== Stool metabolites in people with Crohn's disease compared with healthy controls ==

Crohn's disease is a chronic, relapsing-remitting inflammatory bowel disease that can affect any part of the gut and often disturbs nutrient absorption and the gut microbiota. Stool from people with the disease, sampled across the course of their illness including before flares, was compared with stool from healthy controls. Metabolites were extracted in methanol and water and measured by hydrophilic-interaction liquid chromatography–mass spectrometry with polarity switching.

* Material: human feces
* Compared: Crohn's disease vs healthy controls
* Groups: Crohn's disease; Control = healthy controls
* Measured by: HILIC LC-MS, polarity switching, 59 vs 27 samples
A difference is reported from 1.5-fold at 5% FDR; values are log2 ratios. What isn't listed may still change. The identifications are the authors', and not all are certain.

Of 395 compounds compared, 22 were higher and 29 lower in “Crohn's disease” than in “Control”.

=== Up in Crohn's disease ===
N-Acetylputrescine: +2.7, 46/59 agree; Nicotinamide: +1.9, 48/59 agree; Deoxycarnitine: +1.7, 49/59 agree; 3-Ureidopropionic acid: +1.3, 45/50 agree; Phenylalanine: +1.3, 42/59 agree; N-Acetylneuraminic acid: +1.3, 49/59 agree; Isoleucine: +1.2, 47/59 agree; FA 12:1: +1.2, 49/59 agree; Pyridoxine: +1.2, 50/59 agree; Threitol: +1.2, 52/52 agree; N-Acetylglucosaminylamine: +1.1, 42/59 agree; Methionine: +1.0, 46/59 agree; Leucine: +1.0, 43/59 agree; N-Acetylleucine: +1.0, 53/59 agree; Uracil: +0.9, 51/59 agree; Homoserine: +0.9, 51/59 agree; Valine: +0.9, 42/59 agree; Citric acid: +0.8, 47/59 agree.
beta-Alanine: +0.8, 45/59 agree; 5-Aminopentanoic acid: +0.8, 46/59 agree; Glucuronolactone: +0.8, 44/59 agree; Thymine: +0.7, 44/59 agree.

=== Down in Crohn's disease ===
N-Formylmethionine: -2.0, 54/57 agree; FA 22:3: -1.9, 28/36 agree; SAICAR: -1.9, 31/36 agree; Dihydrouracil: -1.8, 39/45 agree; ADP: -1.8, 36/38 agree; N-Formylglycine: -1.7, 54/59 agree; Tryptophanamide: -1.4, 44/51 agree; Cortisone: -1.3, 31/37 agree; MG 14:0: -1.2, 40/46 agree; Melatonin: -1.2, 40/51 agree; MG 18:1: -1.2, 42/50 agree; Tryptamine: -1.0, 38/45 agree; Tricosanoic acid: -1.0, 43/54 agree; Octanoic acid: -1.0, 55/59 agree; Thiamine monophosphate: -0.9, 36/47 agree; Normetanephrine: -0.9, 38/48 agree; Paraxanthine: -0.9, 41/49 agree; Heneicosanoic acid: -0.9, 50/56 agree; Oleic acid: -0.9, 47/59 agree; EPA: -0.9, 50/58 agree; Asparagine: -0.9, 48/57 agree; FA 19:1: -0.9, 47/59 agree; Benzaldehyde: -0.8, 35/45 agree; Mesoxalic acid: -0.8, 42/48 agree; Heptanoic acid: -0.7, 48/59 agree; 14-Methylhexadecanoic acid: -0.6, 51/59 agree.
Kynurenic acid: -0.6, 47/59 agree; Glyceric acid: -0.6, 53/59 agree; Pentadecanoic acid: -0.6, 44/59 agree.

Several essential amino acids, including leucine, isoleucine, valine, phenylalanine and methionine, are higher in patient stool. This may reflect poorer absorption in the inflamed gut or more protein breakdown. Fatty acids such as oleic acid, eicosapentaenoic acid, octanoic acid and odd- and very-long-chain saturated species are lower, and readers should note that patients may give repeated samples and take drugs.